# Homo sapiens ZDHHC5 Palmitoyltransferase ZDHHC5 [Q9C0B5] (entries 1 to 291 of 583)

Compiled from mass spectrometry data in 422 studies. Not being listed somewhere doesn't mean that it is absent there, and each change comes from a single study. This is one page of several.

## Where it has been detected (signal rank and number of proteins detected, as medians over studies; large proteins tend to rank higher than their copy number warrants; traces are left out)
* HFE145 cells	#850 of 2400 (1 study)
* OVCAR-8 cells	#1500 of 6600 (1 study)
* iPSC-derived retinal pigment epithelium	#1700 of 7600 (1 study)
* esophageal epithelium	#1000 of 2500 (1 study)
* Huh7 cells (Homo sapiens with SARS coronavirus)	#1700 of 6500 (1 study)
* urothelial cells (Homo sapiens with BK polyomavirus)	#1800 of 7500 (1 study)
* head and neck squamous cell carcinoma tumor	#2200 of 9200 (1 study)
* urothelial cells	#2000 of 7500 (1 study)
* MRC-5 cells	#1700 of 5900 (1 study)
* Huh7 cells (Homo sapiens with MERS coronavirus)	#1900 of 6900 (1 study)
* SU.86.86 cells	#2200 of 7900 (1 study)
* motor cortex	#1300 of 3000 (1 study)
* MRC-5 cells (Homo sapiens with Simian adenovirus Y25 with Severe acute respiratory syndrome coronavirus 2)	#1900 of 5900 (1 study)
* induced hepatocytes	#1900 of 5900 (1 study)
* Ishikawa cells	#2100 of 6800 (1 study)
* KYSE-270 cells	#2300 of 8300 (1 study)
* MKN45 cells	#1200 of 2400 (1 study)
* NCI-H929 cells	#2400 of 8500 (1 study)
* BT-549 cells	#2200 of 7000 (3 studies, 2100 to 3700)
* HLE-B3 cells	#1900 of 4600 (1 study)
* HaCaT cells (Homo sapiens with Human alphaherpesvirus 1)	#2200 of 6600 (1 study)
* umbilical vein endothelial cells	#2200 of 6500 (1 study)
* JJN-3 cells	#2600 of 8400 (1 study)
* Kasumi-1 cells	#2000 of 4500 (1 study)
* Merkel cell carcinoma xenograft tumor (Homo sapiens with Mus musculus)	#3100 of 11000 (1 study)
* COR-L24 cells	#2800 of 8500 (1 study)
* renal proximal tubular epithelial cells	#2700 of 7500 (1 study)
* renal proximal tubular epithelial cells (Homo sapiens with BK polyomavirus)	#2700 of 7500 (1 study)
* A549 cells (Homo sapiens with Influenza A virus)	#2900 of 8600 (1 study)
* blood	#1800 of 3400 (1 study)
* mesenchymal stem cells	#2600 of 6900 (2 studies, 2100 to 3200)
* DKFZ-BT40 cells	#2400 of 5600 (1 study)
* Huh7 cells (Homo sapiens with Severe acute respiratory syndrome coronavirus 2)	#2800 of 7600 (1 study)
* N/TERT-1 keratinocytes	#2700 of 6900 (1 study)
* NUGC-4 cells	#1500 of 2300 (1 study)
* mammary xenograft tumor (Homo sapiens with Mus musculus)	#2900 of 8100 (1 study)
* VL-17A cells	#2600 of 6100 (1 study)
* Huh7 cells	#2800 of 7500 (8 studies, middle half 2200 to 3200)
* 1BR3-hTERT cells	#2800 of 7400 (1 study)
* HaCaT cells	#2900 of 7500 (4 studies, 2300 to 3500)
* low-grade serous ovarian cancer cells	#2000 of 3400 (1 study)
* LM2 cells	#2900 of 7400 (1 study)
* bronchial epithelial cells (Homo sapiens with Severe acute respiratory syndrome coronavirus 2)	#2500 of 5400 (1 study)
* pancreatic cancer cell lines	#2000 of 3500 (1 study)
* OCI-AML3 cells	#2200 of 4300 (1 study)
* mesangial cells	#2800 of 6800 (1 study)
* DKFZ-BT66 cells	#2600 of 5700 (1 study)
* kidney tubular epithelial cells	#3300 of 9200 (1 study)
* CaOV3 cells	#2500 of 5000 (1 study)
* frontal cortex	#2200 of 4100 (1 study)
* bronchial epithelial cells	#2600 of 5500 (1 study)
* bronchial epithelial cells (Homo sapiens with Severe acute respiratory syndrome-related coronavirus)	#2600 of 5400 (1 study)
* SK-OV-3 cells	#2500 of 4900 (1 study)
* LNCaP cells	#2600 of 5600 (2 studies, 1000 to 4300)
* BT-20 cells	#3200 of 8100 (1 study)
* iPSC-derived cardiomyocytes	#3700 of 11000 (1 study)
* SUM159PT cells	#3000 of 7200 (1 study)
* white matter	#3000 of 6900 (1 study)
* LX-2 cells	#3100 of 7300 (2 studies, 2300 to 3900)
* NCI-H2030 cells	#2900 of 6200 (1 study)
* ARPE-19 cells	#3300 of 8300 (1 study)
* tumor	#2900 of 6200 (1 study)
* LS180 cells	#3900 of 11000 (1 study)
* TT cells	#3400 of 8100 (1 study)
* dermal fibroblasts	#2900 of 5800 (4 studies, 2600 to 3800)
* A549 cells (Homo sapiens with Simian adenovirus Y25 with Severe acute respiratory syndrome coronavirus 2)	#3000 of 6400 (1 study)
* kidney endothelial cells	#3500 of 8500 (1 study)
* cardiac endothelial cells	#3500 of 8400 (1 study)
* EGI-1 cells	#2900 of 5800 (1 study)
* blood outgrowth endothelial cells	#3500 of 8300 (1 study)
* giant cell tumor of bone cells	#3200 of 7000 (1 study)
* placenta barrier model	#3200 of 7000 (1 study)
* EBC-1 cells	#3300 of 7100 (1 study)
* SW480 cells	#3300 of 7400 (6 studies, 2700 to 4400)
* bone marrow mesenchymal stem cells	#3300 of 7100 (1 study)
* esophagus	#3000 of 5900 (2 studies, 2200 to 3800)
* lung endothelial cells	#3600 of 8500 (1 study)
* A1847 cells	#2600 of 4400 (1 study)
* Ramos cells	#3200 of 6700 (2 studies, 1900 to 4600)
* A549-hACE2 cells	#3200 of 6700 (1 study)
* HMC3 cells	#3600 of 8100 (2 studies, 3100 to 4000)
* A673 cells	#3200 of 6300 (1 study)
* HT-1080 cells	#3700 of 8500 (2 studies, 3300 to 4000)
* MDA-MB-468 cells	#3300 of 6700 (3 studies, 2500 to 4100)
* 1321N1 cells	#4200 of 11000 (1 study)
* LPS141 cells	#3300 of 6600 (1 study)
* A549-hACE2 cells (Homo sapiens with Severe acute respiratory syndrome coronavirus 2)	#3300 of 6700 (1 study)
* RC-K8 cells	#3600 of 7800 (1 study)
* HT-29 cells	#3900 of 9100 (3 studies, 2700 to 4300)
* premotor cortex	#2500 of 3700 (1 study)
* liver endothelial cells	#3800 of 8400 (1 study)
* PC-3 cells	#3600 of 7500 (4 studies, 2700 to 4600)
* KURAMOCHI cells	#2900 of 5100 (1 study)
* A549 cells	#3500 of 7100 (16 studies, middle half 3200 to 4200)
* KM12L4a cells	#3100 of 5600 (1 study)
* kidney tubules	#2900 of 5000 (1 study)
* epidermis of skin equivalent	#2500 of 3700 (1 study)
* MDA-MB-231 cells	#3300 of 6300 (14 studies, middle half 2200 to 3700)
* monocytes	#2600 of 3900 (1 study)
* brain endothelial cells	#3900 of 8500 (1 study)
* aortic endothelial cells	#3900 of 8600 (1 study)
* ES-2 cells	#2900 of 4800 (1 study)
* SK-MEL-28 cells	#4400 of 11000 (1 study)
* NCI-H1568 cells	#3600 of 7200 (1 study)
* A549-ACE2 cells (Homo sapiens with Severe acute respiratory syndrome coronavirus 2)	#3300 of 6000 (2 studies, 2900 to 3700)
* valve interstitial cells	#3700 of 7600 (1 study)
* dermal microvascular endothelial cells	#3500 of 6700 (2 studies, 2700 to 4300)
* SW1990 cells	#3600 of 7000 (1 study)
* LS1034 cells	#3800 of 7900 (1 study)
* HPAC cells	#3400 of 6100 (1 study)
* THP-1 cells	#3400 of 6300 (4 studies, 3100 to 3800)
* TIG-3 cells	#3500 of 6700 (1 study)
* A2780 cells	#3400 of 6300 (2 studies, 2800 to 4100)
* proximal tubular epithelial cells	#3500 of 6400 (1 study)
* osteoblasts	#3700 of 7100 (1 study)
* osteosarcoma cells	#3700 of 7100 (1 study)
* lentoid bodies	#4100 of 8700 (1 study)
* colorectal cancer organoids	#3500 of 6200 (1 study)
* U2OS cells	#3800 of 7700 (4 studies, 3700 to 5100)
* colon	#3000 of 4800 (1 study)
* OV231 cells	#3700 of 7200 (1 study)
* DLD-1 cells	#3900 of 7800 (4 studies, 1800 to 4900)
* NIH:OVCAR-3 cells	#3100 of 4900 (1 study)
* HUVEC-CS cells	#3400 of 5900 (1 study)
* Ewing sarcoma cells	#3800 of 7300 (1 study)
* prostate cancer cells	#4400 of 9600 (1 study)
* Hs 578T cells	#3400 of 5800 (1 study)
* SKOV3-IP1 cells	#3500 of 6300 (1 study)
* retinal pigment epithelium	#3800 of 7100 (1 study)
* SEM cells	#4000 of 8100 (1 study)
* KM12 cells	#3700 of 6700 (1 study)
* IGROV1 cells	#3200 of 5200 (1 study)
* MFM223 and MDA-MB-231 cells	#3700 of 6900 (1 study)
* KG-1a cells	#3500 of 6000 (1 study)
* A549-ACE2 cells	#3500 of 6000 (2 studies, 3200 to 3800)
* SNU-C5 cells (Homo sapiens with Escherichia coli)	#4300 of 9100 (1 study)
* MIA PaCa-2 cells	#3900 of 7300 (2 studies, 3200 to 4500)
* Caco-2 cells	#3600 of 6300 (2 studies, 3100 to 4100)
* Capan-2 cells	#3200 of 4900 (1 study)
* A431 cells	#4100 of 8000 (2 studies, 3400 to 4700)
* NALM-6 cells	#4100 of 8100 (1 study)
* MM.1S cells	#4000 of 7600 (2 studies, 3800 to 4200)
* prefrontal cortex	#4200 of 8500 (1 study)
* 293T cells	#4000 of 7600 (1 study)
* adrenal gland	#3800 of 6900 (2 studies)
* U-87 MG cells	#4100 of 7900 (2 studies, 4000 to 4200)
* 293T cells (Homo sapiens with Severe acute respiratory syndrome coronavirus 2)	#4000 of 7600 (1 study)
* PEO1 cells	#3700 of 6300 (1 study)
* OVSAHO cells	#3200 of 5000 (1 study)
* OVCAR-3 cells	#4300 of 8700 (2 studies, 3200 to 5400)
* T24 cells	#4100 of 7700 (2 studies, 3800 to 4300)
* OPM-2 cells	#4200 of 8100 (1 study)
* JHOC-5 cells	#3800 of 6900 (2 studies, 3400 to 4300)
* U937 cells	#3900 of 7300 (1 study)
* aortic smooth muscle cells	#3400 of 5300 (1 study)
* induced neurons	#4200 of 8100 (2 studies)
* perirhinal cortex	#3200 of 4900 (1 study)
* Calu-3 cells (Homo sapiens with Severe acute respiratory syndrome coronavirus 2)	#4000 of 7400 (3 studies, 3900 to 4500)
* pancreatic neuroendocrine neoplasm	#3900 of 7000 (1 study)
* SW620 cells	#4000 of 7300 (2 studies, 3500 to 4500)
* GAMG cells	#3900 of 7000 (2 studies, 3700 to 4000)
* NB1 cells	#4300 of 8300 (2 studies, 3900 to 4600)
* LNCaP AI cells	#3800 of 6700 (1 study)
* Calu-3 cells	#4000 of 7400 (2 studies, 3700 to 4400)
* SNU-C5 cells	#4200 of 8000 (1 study)
* microglia	#4000 of 7200 (1 study)
* H1299 cells	#4100 of 7500 (2 studies, 3500 to 4700)
* KBM-7 cells	#4100 of 7500 (1 study)
* cultured breast cell line	#4000 of 6900 (1 study)
* glioma stem cells	#4400 of 8500 (2 studies, 2300 to 6400)
* lung adenocarcinoma cells	#4000 of 7100 (2 studies, 2500 to 5500)
* PANC-1 cells	#4100 of 7200 (4 studies, 2600 to 5700)
* endothelial colony forming cells	#4400 of 8300 (1 study)
* T47D cells	#3800 of 6400 (2 studies, 3700 to 4000)
* gingival fibroblasts (Homo sapiens with Human alphaherpesvirus 1)	#3400 of 5200 (1 study)
* ERα-CALUX cells	#3300 of 4700 (1 study)
* 22Rv1 cells	#3400 of 5100 (3 studies, 3400 to 3500)
* HUVEC	#4500 of 8900 (2 studies, 4200 to 4900)
* low-grade serous ovarian carcinoma cell lines	#3600 of 5500 (1 study)
* monocyte-derived macrophages	#3700 of 5800 (3 studies, 3600 to 3800)
* entorhinal cortex	#3300 of 4800 (1 study)
* MOLM-13 cells	#3900 of 6600 (2 studies, 2700 to 5200)
* NCI-H292 cells	#3700 of 6000 (1 study)
* intestinal organoid monolayers (Homo sapiens with microbial community)	#3900 of 6300 (1 study)
* fibroblasts (Homo sapiens with Murine respirovirus)	#4100 of 7300 (1 study)
* MV4-11 cells	#4400 of 8400 (2 studies, 4100 to 4800)
* D283 Med cells	#4700 of 9600 (1 study)
* kidney tubulointerstitium	#4000 of 6800 (1 study)
* breast tumor	#3400 of 4900 (1 study)
* iPSC-derived astrocytes	#4100 of 6900 (2 studies, 3700 to 4400)
* HFF-1 cells (Homo sapiens with Human betaherpesvirus 5)	#3500 of 5100 (1 study)
* Caco-2 cells (Homo sapiens with Severe acute respiratory syndrome coronavirus 2)	#3900 of 6300 (2 studies, 3600 to 4200)
* HFFF2 cells	#4000 of 6700 (1 study)
* OCI-Ly1 cells	#4400 of 7900 (1 study)
* RKO cells	#4200 of 7300 (3 studies, 4100 to 4300)
* ovarian clear cell carcinoma cells	#3900 of 6100 (1 study)
* kidney	#3900 of 6400 (1 study)
* HCCLM3 cells	#3800 of 5800 (1 study)
* K029A cells	#4000 of 6600 (1 study)
* fibroblasts	#4200 of 7300 (1 study)
* MCF10A cells	#4200 of 7300 (4 studies, 1100 to 5000)
* soleus muscle	#3800 of 5800 (1 study)
* cholangiocytes	#4300 of 7500 (1 study)
* iPSC-derived neurons	#4300 of 7500 (4 studies, 3700 to 4700)
* THP-1 macrophages	#3800 of 5500 (3 studies, 3500 to 4900)
* synovial fibroblasts	#3900 of 6000 (1 study)
* HL-60 cells	#3900 of 5900 (1 study)
* HCT116 cells	#4200 of 6700 (13 studies, middle half 3700 to 4300)
* colon goblet cells	#4200 of 6800 (1 study)
* hepatic stellate cells	#4100 of 6400 (1 study)
* Hep3B2.1-7 cells	#4100 of 6600 (1 study)
* pericytes (Homo sapiens with Severe acute respiratory syndrome coronavirus 2)	#4100 of 6500 (1 study)
* lung	#5100 of 9800 (2 studies, 4500 to 5700)
* HepG2 cells	#4600 of 7800 (9 studies, middle half 4300 to 5000)
* AML cells	#4200 of 6600 (1 study)
* gastric cancer cell lines	#4500 of 7500 (1 study)
* skin organoid epidermis	#4400 of 7100 (1 study)
* luminal progenitor cells	#4000 of 5800 (1 study)
* KM12SM cells	#4300 of 6700 (1 study)
* A375 cells	#4700 of 8000 (4 studies, 2900 to 5700)
* SaOS-2 cells	#4400 of 7000 (1 study)
* hTERT RPE-1 cells	#4700 of 7800 (2 studies, 4300 to 5100)
* NCI-H660 cells	#5200 of 9500 (1 study)
* PSN1 cells	#5000 of 8900 (1 study)
* HFFF-TERT fibroblasts (Homo sapiens with human cytomegalovirus)	#4500 of 7300 (1 study)
* foreskin fibroblasts	#4500 of 7200 (1 study)
* pericytes	#4300 of 6500 (1 study)
* SNU-423 cells	#4300 of 6600 (1 study)
* MCF7 cells	#4800 of 8000 (7 studies, 4300 to 5400)
* SW1463 cells	#4900 of 8600 (1 study)
* bone marrow mesenchymal stromal cells	#4100 of 5800 (1 study)
* melanoma cells	#4600 of 7400 (1 study)
* pericytes (Homo sapiens with Human immunodeficiency virus 1 with Severe acute respiratory syndrome coronavirus 2)	#4300 of 6500 (1 study)
* hippocampal graft (Homo sapiens with Mus musculus)	#4700 of 7600 (1 study)
* Jurkat cells	#4900 of 8400 (2 studies, 4800 to 5100)
* GP2d cells	#4200 of 6200 (1 study)
* TEX cells	#4400 of 6800 (1 study)
* induced pluripotent stem cells	#4800 of 8000 (5 studies, 2700 to 6000)
* HFFF2 cells (Homo sapiens with Human betaherpesvirus 5)	#4500 of 6800 (1 study)
* liver	#4600 of 7000 (3 studies, 2100 to 4600)
* U1 cells (Homo sapiens with Human immunodeficiency virus 1)	#4400 of 6400 (1 study)
* pancreatic tumor	#5000 of 8200 (2 studies)
* MEG-01 cells	#4700 of 7300 (2 studies, 4400 to 5000)
* cancer cell lines	#4500 of 6600 (1 study)
* HEK293 cells	#4900 of 7800 (8 studies, middle half 4600 to 5100)
* BLM cells	#4800 of 7700 (1 study)
* LP-1 cells	#5000 of 8100 (1 study)
* iPSC-derived astrocytes (Homo sapiens with JC polyomavirus)	#4800 of 7600 (1 study)
* midbrain organoids	#4400 of 6300 (1 study)
* CD4+ T cells	#4900 of 7700 (1 study)
* enteroids	#4400 of 6300 (1 study)
* MD55A3 cells	#4900 of 7700 (1 study)
* ovarian tumor	#5000 of 8100 (2 studies, 4400 to 5700)
* NCI-H1975 cells	#5000 of 7900 (1 study)
* cultured cancer cells	#5100 of 8300 (1 study)
* K562 cells	#4900 of 7600 (8 studies, middle half 3800 to 5000)
* H441 cells	#5000 of 7700 (2 studies, 4800 to 5100)
* HEK293T cells	#4800 of 7300 (7 studies, 2700 to 6900)
* T-ALL cells	#4900 of 7500 (1 study)
* THP-1 macrophages (Homo sapiens with Vaccinia virus)	#4800 of 7200 (1 study)
* OV81.2 cells	#4800 of 7200 (1 study)
* jejunal enteroids	#4700 of 6700 (1 study)
* fibroblasts (Homo sapiens with Human betaherpesvirus 5)	#4700 of 6900 (1 study)
* synovial membrane	#4900 of 7000 (1 study)
* DAOY cells	#4900 of 7000 (1 study)
* embryonic stem cells	#5600 of 9200 (2 studies, 5300 to 6000)
* SK-MEL-147 cells	#5300 of 8000 (1 study)
* colon organoids	#5100 of 7400 (1 study)
* iPSC-derived neural cells	#5400 of 8300 (1 study)
* SK-N-BE(2) cells	#5200 of 7600 (1 study)
* IMR-90 cells	#5200 of 7500 (1 study)
* KCNR cells	#5600 of 8700 (1 study)
* SH-SY5Y cells	#5600 of 8700 (5 studies, 2300 to 5800)
* T-REx-293 cells	#5700 of 8900 (1 study)
* trophectoderm-like cells	#5700 of 8600 (1 study)
* iPSC-derived macrophages	#6000 of 9100 (1 study)
* lymphoma cell lines	#6100 of 9100 (1 study)
* colorectal tumor	#6400 of 10000 (1 study)
* embryoid bodies	#6500 of 9500 (1 study)

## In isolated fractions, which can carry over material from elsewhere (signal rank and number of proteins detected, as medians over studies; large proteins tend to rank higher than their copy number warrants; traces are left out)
* PC-3 cells, extracellular vesicles	#120 of 1000 (1 study)
* glioma cells, extracellular vesicles	#150 of 980 (1 study)
* Huh7 cells, nucleus	#320 of 4200 (1 study)
* LAPC-4 cells, extracellular vesicles	#380 of 5600 (1 study)
* A549 cells, early endosomes (Homo sapiens with Influenza A virus)	#620 of 7400 (1 study)
* cardiac progenitor cells, extracellular vesicles	#290 of 1300 (1 study)
* trophectoderm stem cells, extracellular vesicles	#380 of 2300 (1 study)
* myeloma cell lines, cell surface	#240 of 850 (1 study)
* MOLM-14 cells, extracellular vesicles	#480 of 2800 (1 study)
* Ewing sarcoma xenograft tumors, plasma membrane (Homo sapiens with Mus musculus)	#390 of 1800 (1 study)
* Huh7 cells, cytoplasm	#780 of 5700 (1 study)
* SEM cells, cell surface	#530 of 2400 (1 study)